Title: Eukaryotic translation initiation factor 2 subunit beta (EIF2S2) in Chlorocebus sabaeus

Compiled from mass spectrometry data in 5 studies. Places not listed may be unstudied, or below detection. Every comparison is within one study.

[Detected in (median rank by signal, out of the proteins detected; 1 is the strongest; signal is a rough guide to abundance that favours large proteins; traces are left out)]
COS-7 cells | no. 770 of 7900 (1 study)
Vero E6 cells (Chlorocebus sabaeus with Severe acute respiratory syndrome coronavirus 2) | no. 1500 of 4300 (4 studies, 860 to 1900)
Vero E6 cells | no. 2200 of 5100 (2 studies, 2100 to 2400)